Title: SMR3B (Submaxillary gland androgen-regulated protein 3B), Homo sapiens [P02814]

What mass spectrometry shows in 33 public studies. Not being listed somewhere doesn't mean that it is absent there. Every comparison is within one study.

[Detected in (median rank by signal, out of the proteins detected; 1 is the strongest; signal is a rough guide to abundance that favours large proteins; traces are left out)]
• stool microbiome (microbial community with Homo sapiens) | no. 7 of 720 (1 study)
• municipal wastewater influent (microbial community with Homo sapiens) | no. 26 of 9000 (1 study)
• tear fluid and conjunctival cells | no. 12 of 1100 (1 study)
• salivary gland stones | no. 14 of 190 (2 studies, 8 to 19)
• saliva | no. 56 of 740 (9 studies, middle half 15 to 79)
• buccal epithelial cells | no. 48 of 440 (1 study)
• inner limiting membrane | no. 110 of 670 (1 study)
• tear fluid | no. 150 of 1100 (4 studies, 3 to 1200)
• epiretinal membrane | no. 250 of 1200 (1 study)
• stool | no. 180 of 370 (1 study)
• feces (microbial community with Homo sapiens) | no. 380 of 1600 (2 studies, 110 to 650)
• sputum | no. 320 of 960 (5 studies, 130 to 1100)
• ocular surface | no. 520 of 1600 (1 study)
• saliva (microbial community with Homo sapiens) | no. 670 of 1100 (1 study)
• glomerulus | no. 960 of 1800 (1 study)

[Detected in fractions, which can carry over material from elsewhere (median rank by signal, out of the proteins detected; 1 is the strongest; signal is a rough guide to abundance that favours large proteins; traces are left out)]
• T-47D cells, extracellular vesicles | no. 120 of 690 (1 study)
• Jurkat cells, SMA-resistant membranes | no. 310 of 1500 (1 study)

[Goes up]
• stimulated whole saliva pooled from healthy adult volunteers; pasteurization (65 C, 30 min) vs non-processed: 7.9x (n=3)